Title: Os01g0125900 protein (Os01g0125900), Oryza sativa

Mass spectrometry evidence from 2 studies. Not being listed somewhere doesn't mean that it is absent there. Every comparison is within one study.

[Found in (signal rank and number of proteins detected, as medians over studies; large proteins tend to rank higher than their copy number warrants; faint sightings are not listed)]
seed  #1500 of 6000 (1 study)
leaf  #4900 of 9100 (2 studies, 3100 to 6700)

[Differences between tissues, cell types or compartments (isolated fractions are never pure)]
seed vs leaf — Oryza sativa — 2.7-fold higher (n=3)